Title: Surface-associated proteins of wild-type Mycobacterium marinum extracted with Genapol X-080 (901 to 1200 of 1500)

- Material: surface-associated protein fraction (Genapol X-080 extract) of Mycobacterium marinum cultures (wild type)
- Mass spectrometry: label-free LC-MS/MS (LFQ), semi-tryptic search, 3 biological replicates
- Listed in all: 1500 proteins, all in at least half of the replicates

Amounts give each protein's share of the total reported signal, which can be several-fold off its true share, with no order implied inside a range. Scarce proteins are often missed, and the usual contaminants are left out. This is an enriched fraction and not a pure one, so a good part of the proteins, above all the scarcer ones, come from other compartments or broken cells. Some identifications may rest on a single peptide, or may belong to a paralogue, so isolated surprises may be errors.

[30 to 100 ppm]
Gene	Name
adhE	Zinc-type alcohol dehydrogenase (E subunit) AdhE
adhX	Alcohol dehydrogenase
ahpC	Alkyl hydroperoxide reductase C
ahpE	Alkyl hydroperoxide reductase E
argD	Acetylornithine aminotransferase
argS	Arginine--tRNA ligase
aroB_2	3-dehydroquinate synthase AroB_2
atsB	Arylsulfatase AtsB (Aryl-sulfate sulphohydrolase)
bpoC	Bromoperoxidase BpoC
cbs	Cystathionine beta-synthase
cobT	Nicotinate-nucleotide--dimethylbenzimidazole phosphoribosyltransferase
cspB	Cold shock-like protein B CspB
cysG	Multifunctional enzyme siroheme synthase CysG
cysH	Adenosine 5'-phosphosulfate reductase
eccA5	ESX-5 secretion system protein EccA5
echA2	Enoyl-CoA hydratase EchA2
echA8	Probable enoyl-CoA hydratase echA8
fadA6_3	Acetyl-CoA acetyltransferase FadA6_3
fadE2	Acyl-CoA dehydrogenase FadE2
fadE9	Acyl-CoA dehydrogenase, FadE9
gabD2	Putative succinate-semialdehyde dehydrogenase [NADP(+)] 2
glmM	Phosphoglucosamine mutase
gltX	Glutamate--tRNA ligase
glyA2	Serine hydroxymethyltransferase
hemC	Porphobilinogen deaminase
hemL	Glutamate-1-semialdehyde 2,1-aminomutase
hisS	Histidine--tRNA ligase
ilvB1	Acetolactate synthase
lexA	LexA repressor
lppM	Conserved lipoprotein LppM
lppS	Conserved lipoprotein LppS
lpqL_1	Lipoprotein aminopeptidase LpqL_1
lprA	Lipoprotein LprA
mce4C	MCE-family protein Mce4C
menB	1,4-dihydroxy-2-naphthoyl-CoA synthase
MMAR_0058	Short-chain type oxidoreductase
MMAR_0313	O-methyltransferase
MMAR_0330	3-hydroxyacyl-thioester dehydratase Z
MMAR_0418	Conserved Mce associated membrane protein
MMAR_0427	Monoacylglycerol lipase
MMAR_0539	Putative S-adenosyl-L-methionine-dependent methyltransferase MMAR_0539
MMAR_0549	Conserved transmembrane protein
MMAR_0661	Membrane oxidoreductase
MMAR_0748	Putative glutamate--cysteine ligase 2
MMAR_0791	Acyl-ACP thioesterase
MMAR_0876	CobQ/CobB/MinD/ParA nucleotide binding domain-containing protein
MMAR_0924	Carveol-like dehydrogenase
MMAR_0932	PPE family protein
MMAR_0997	Neutral ceramidase
MMAR_1009	Conserved hypothetical transmembrane protein
MMAR_1195	PE-PGRS family protein, PE_PGRS9_4
MMAR_1199	PE-PGRS family protein
MMAR_1360	Transmembrane cation transporter
MMAR_1374	Peptidyl-prolyl cis-trans isomerase
MMAR_1426	Conserved hypothetical secreted protein
MMAR_1511	Histidinol-phosphatase
MMAR_1577	Hydrolase
MMAR_1619	Hypothetical secreted protein
MMAR_1660	Conserved ATP-binding protein ABC transporter
MMAR_1663	Methyltransferase type 11 domain-containing protein
MMAR_1678	Conserved hypothetical membrane protein
MMAR_1780	Conserved protein
MMAR_1808	ANTAR domain-containing protein
MMAR_1955	Alanine rich hydrolase
MMAR_2036	Conserved protein
MMAR_2064	Fatty-acid-CoA ligase
MMAR_2283	Conserved membrane protein
MMAR_2288	UPF0353 protein MMAR_2288
MMAR_2354	Diacylglycerol O-acyltransferase
MMAR_2481	PE-PGRS family protein
MMAR_2573	Conserved protein
MMAR_2574	Sugar transporter
MMAR_2577	STAS/SEC14 domain-containing protein
MMAR_2596	PE-PGRS family protein
MMAR_2630	Conserved hypothetical membrane protein
MMAR_2638	Transcriptional regulatory protein (Probably AcrR-family)
MMAR_2646	Conserved protein
MMAR_2661	Uncharacterized protein
MMAR_2710	Haloalkane dehalogenase
MMAR_2741	MOSC domain-containing protein
MMAR_2745	Acyl-CoA transferase/dehydratase
MMAR_2784	Conserved hypothetical membrane protein
MMAR_2849	Short-chain type dehydrogenase/reductase
MMAR_2896	Nucleoside-diphosphate-sugar epimerase WcaG-like protein
MMAR_2903	Conserved hypothetical NADP-dependent oxidoreductase
MMAR_2950	Oxidoreductase
MMAR_2970	PE-PGRS family protein
MMAR_3032	Dienelactone hydrolase domain-containing protein
MMAR_3066	Transmembrane protein
MMAR_3076	5'-3' exonuclease
MMAR_3090	Uncharacterized protein
MMAR_3182	Conserved protein
MMAR_3207	Conserved protein
MMAR_3298	Diacylglycerol O-acyltransferase
MMAR_3305	Conserved protein
MMAR_3333	Uncharacterized protein
MMAR_3410	Phosphoenolpyruvate synthase
MMAR_3477	Conserved hypothetical membrane protein
MMAR_3479	Two-component sensor histidine kinase
MMAR_3525	Methylase
MMAR_3616	Conserved protein
MMAR_3757	Adenylate or guanylate cyclase
MMAR_3871	Conserved hypothetical secreted protein
MMAR_3946	Conserved hypothetical phage protein
MMAR_3985	Conserved hypothetical secreted protein
MMAR_4040	dITP/XTP pyrophosphatase
MMAR_4057	Conserved Mce associated membrane protein
MMAR_4116	PE-PGRS family protein
MMAR_4134	Thioesterase domain-containing protein
MMAR_4301	Transcriptional regulatory protein
MMAR_4369	Membrane glycine and proline rich protein
MMAR_4466	Transcriptional regulatory protein (Probably TetR-family)
MMAR_4587	Conserved hypothetical oxidoreductase
MMAR_4621	PPE family protein
MMAR_4818	Short chain dehydrogenase/reductase
MMAR_5005	Coenzyme F420-dependent oxidoreductase
MMAR_5335	Bacterial proteasome activator
MMAR_5473	Conserved hypothetical secreted protein
mmpL3	Conserved transmembrane transport protein MmpL3
moeB1	Probable adenylyltransferase/sulfurtransferase MoeZ
murT	Lipid II isoglutaminyl synthase (glutamine-hydrolyzing) subunit MurT
nrdE	Ribonucleoside-diphosphate reductase
nrdF2	Ribonucleoside-diphosphate reductase subunit beta
nrdR	Transcriptional repressor NrdR
nuoE	NADH-quinone oxidoreductase subunit E
oppA	Periplasmic oligopeptide-binding lipoprotein OppA
papA5	Phthiocerol/phthiodiolone dimycocerosyl transferase
pdxT	Pyridoxal 5'-phosphate synthase subunit PdxT
pfkA_1	ATP-dependent 6-phosphofructokinase
phoY2	Phosphate-specific transport system accessory protein PhoU
pknF_3	non-specific serine/threonine protein kinase
plsB1	Acyltransferase, PlsB1
pmmA	Phosphomannomutase PmmA
ponA1	Bifunctional penicillin-binding protein 1A/1B PonA1
ppa	Inorganic pyrophosphatase
prcA	Proteasome subunit alpha
prrB	histidine kinase
pup	Prokaryotic ubiquitin-like protein Pup
purE	N5-carboxyaminoimidazole ribonucleotide mutase
purF	Amidophosphoribosyltransferase
purS	Phosphoribosylformylglycinamidine synthase subunit PurS
ribC	Riboflavin synthase
rmlC	dTDP-4-dehydrorhamnose 3,5-epimerase
rpfB	Resuscitation-promoting factor RpfB
rplI	Large ribosomal subunit protein bL9
rplM	Large ribosomal subunit protein uL13
rplV	Large ribosomal subunit protein uL22
thrS	Threonine--tRNA ligase
trpE	Anthranilate synthase component 1
typA	Large ribosomal subunit assembly factor BipA
ureG	Urease accessory protein UreG
wcaA	Glycosyltransferase, WcaA
wrbA	Multimeric flavodoxin WrbA
yrbE1A	Conserved hypothetical integral membrane protein YrbE1A

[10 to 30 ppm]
Gene	Protein name
add	Adenosine deaminase
ansA	asparaginase
aspC	Alanine aminotransferase
atsA	Arylsulfatase AtsA
cmk	Cytidylate kinase
crtE	Geranylgeranyl pyrophosphate synthase CrtE
ctpC	Zinc-exporting P-type ATPase
cydA	Integral membrane cytochrome D ubiquinol oxidase (Subunit I) CydA
deaD	ATP-dependent RNA helicase DeaD
dxs1	1-deoxy-D-xylulose-5-phosphate synthase
echA7	Enoyl-CoA hydratase EchA7
embA	Integral membrane indolylacetylinositol arabinosyltransferase EmbA
embR	Transcriptional regulatory protein EmbR
fadA6_1	Acetyl-CoA acetyltransferase FadA6_1
fadE12	Acyl-CoA dehydrogenase fadE12
fadE36	Acyl-CoA dehydrogenase FadE36
ftsE	Cell division ATP-binding protein FtsE
glf	UDP-galactopyranose mutase
glfT	Galactofuranosyltransferase GlfT2
glmU	Bifunctional protein GlmU
ispE	4-diphosphocytidyl-2-C-methyl-D-erythritol kinase
leuB	3-isopropylmalate dehydrogenase
lppL	Conserved lipoprotein LppL
lpqB	Lipoprotein LpqB
lpqG	Conserved hypothetical lipoprotein LpqG
lpqM	Lipoprotein peptidase LpqM
lpqT	Conserved lipoprotein LpqT
ltp1_1	Lipid-transfer protein Ltp1_1
lysS	Lysine--tRNA ligase
mce1A	MCE-family protein Mce1A
mce4F	MCE-family protein Mce4F
MMAR_0067	Conserved hypothetical membrane protein
MMAR_0078	Glutathione peroxidase
MMAR_0126	EvbL
MMAR_0215	Glutamine-transport transmembrane protein ABC transporter
MMAR_0361	Quinone oxidoreductase
MMAR_0541	Conserved protein
MMAR_0543	Conserved membrane protein
MMAR_0544	PE family protein, PE5
MMAR_0565	Conserved membrane protein
MMAR_0608	PE-PGRS family protein
MMAR_0764	Conserved secreted protein
MMAR_0807	DUF2505 domain-containing protein
MMAR_1057	Putative S-adenosyl-L-methionine-dependent methyltransferase MMAR_1057
MMAR_1076	Conserved protein
MMAR_1094	PPE family protein
MMAR_1160	Nitroreductase
MMAR_1166	Roadblock/LAMTOR2 domain-containing protein
MMAR_1242	Transcriptional regulatory protein (Probably AsnC-family)
MMAR_1249	Transcriptional regulatory protein
MMAR_1294	Transcriptional regulatory protein (Probably TetR-family)
MMAR_1341	Acetyltransferase
MMAR_1345	Conserved alanine and valine rich protein
MMAR_1351	Peptidase metallopeptidase domain-containing protein
MMAR_1409	DUF732 domain-containing protein
MMAR_1487	Conserved protein
MMAR_1639	PPE family protein
MMAR_1673	Conserved transmembrane transport protein
MMAR_1692	Cobalamin-independent methionine synthase MetE C-terminal/archaeal domain-containing protein
MMAR_1718	2-hydroxyhepta-2,4-diene-1,7-dioate isomerase
MMAR_1822	Transcriptional regulatory protein
MMAR_1889	Conserved hypothetical alanine rich protein
MMAR_1944	Fido domain-containing protein
MMAR_2009	Enamine/imine deaminase
MMAR_2078	Methyltransferase
MMAR_2098	Probable transcriptional regulatory protein MMAR_2098
MMAR_2164	Conserved hypothetical alanine and leucine rich protein
MMAR_2287	Conserved protein
MMAR_2315	Conserved hypothetical methyltransferase
MMAR_2570	Conserved hypothetical hydrolase/amidase
MMAR_2772	Resuscitation-promoting factor-like protein
MMAR_2780	Conserved hypothetical membrane protein
MMAR_2793	Thiamine-binding protein domain-containing protein
MMAR_2838	Uncharacterized protein
MMAR_2931	Ferredoxin reductase
MMAR_3132	Acyl-CoA dehydrogenase
MMAR_3150	alcohol dehydrogenase
MMAR_3234	Conserved hypothetical secreted protein
MMAR_3471	Polyketide cyclase / dehydrase and lipid transport
MMAR_3547	Serine/threonine-protein kinase transcriptional regulatory protein
MMAR_3586	Uncharacterized protein
MMAR_3763	PE-PGRS family protein
MMAR_3995	Twin-arginine translocation pathway signal
MMAR_4045	Conserved protein
MMAR_4273	Aminotransferase
MMAR_4332	Uncharacterized protein
MMAR_4382	SnoaL-like domain-containing protein
MMAR_4399	PE-PGRS family protein
MMAR_4406	Polyketide cyclase / dehydrase and lipid transport
MMAR_4407	PE-PGRS family protein
MMAR_4440	GmrSD restriction endonucleases N-terminal domain-containing protein
MMAR_4494	Conserved hypothetical secreted protein
MMAR_4554	PPE family protein
MMAR_4583	NADPH-dependent FMN reductase-like domain-containing protein
MMAR_4612	PPE family protein
MMAR_4652	Transcriptional regulatory protein (Possibly marR-family)
MMAR_4700	Pilin
MMAR_4752	Transcriptional regulatory protein
MMAR_4865	Transcriptional regulatory protein
MMAR_4875	DUF1490 family protein
MMAR_4901	Zn-dependent hydrolase
MMAR_4955	Diacylglycerol O-acyltransferase
MMAR_4990	Short-chain type dehydrogenase/reductase
MMAR_5012	Conserved hypothetical membrane protein
MMAR_5169	Anion transporter ATPase
MMAR_5198	Glutamyl-tRNA amidotransferase
MMAR_5271	Diacylglycerol O-acyltransferase
MMAR_5294	PE-PGRS family protein
MMAR_5353	Decaprenylphosphoryl-2-keto-beta-D-erythro-pentose reductase
MMAR_5479	Hydrolase
mmpS3	Probable transport accessory protein MmpS3
ndh_1	NADH:ubiquinone reductase (non-electrogenic)
nirA_2	assimilatory sulfite reductase (ferredoxin)
nuoL	NADH dehydrogenase I (Chain L) NuoL (NADH-ubiquinone oxidoreductase chain L)
otsB	Trehalose-phosphate phosphatase
panC	Pantothenate synthetase
parA	Chromosome partitioning protein ParA
pat	Aromatic amino acid aminotransferase
pcp	Pyrrolidone-carboxylate peptidase
pknG	Serine/threonine-protein kinase PknG
pks16	Polyketide synthase Pks16
plcB_4	phospholipase C
ppm1A	Apolipoprotein N-acyltransferase
prcB	Proteasome subunit beta
prfB	Peptide chain release factor 2
purK	N5-carboxyaminoimidazole ribonucleotide synthase
pvdS	ADP/GDP-polyphosphate phosphotransferase
rbfA	Ribosome-binding factor A
rmlB	dTDP-glucose 4,6-dehydratase
rplP	Large ribosomal subunit protein uL16
rplR	Large ribosomal subunit protein uL18
rplT	Large ribosomal subunit protein bL20
rpmF	Large ribosomal subunit protein bL32
rpoZ	DNA-directed RNA polymerase subunit omega
rpsL	Small ribosomal subunit protein uS12
rpsO	Small ribosomal subunit protein uS15
rpsP	Small ribosomal subunit protein bS16
rpsQ	Small ribosomal subunit protein uS17
sigF	Alternate RNA polymerase sigma factor SigF
sodA	Superoxide dismutase
suhB	Inositol-1-monophosphatase
tatB	Protein TatB
thiC	Phosphomethylpyrimidine synthase
viuB	Mycobactin utilization protein ViuB
wecE	Pyridoxal phosphate-dependent enzyme, WecE
xthA	Exodeoxyribonuclease III protein XthA